Title: Drosophila melanogaster Dmel\CG5877, Uncharacterized protein, isoform A

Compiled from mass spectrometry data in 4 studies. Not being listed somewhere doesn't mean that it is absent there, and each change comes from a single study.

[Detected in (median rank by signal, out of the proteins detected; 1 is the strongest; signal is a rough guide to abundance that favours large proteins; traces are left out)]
* testis [#3200 of 5700 (1 study)]

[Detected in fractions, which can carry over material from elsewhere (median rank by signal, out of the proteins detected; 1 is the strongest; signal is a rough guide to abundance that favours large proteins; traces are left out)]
* Kc167 cells, nucleus [#830 of 3600 (1 study)]

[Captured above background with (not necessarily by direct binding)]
* formaldehyde crosslinked vs non-crosslinked — oligo-dT polyA+ RNA pull-downs from Drosophila S2 cells — quantified only in FA (n=3)
* poly(I:C) vs poly(C) — nucleic acid affinity pull-downs from lysates of Drosophila melanogaster S2 cells — 4-fold (n=4)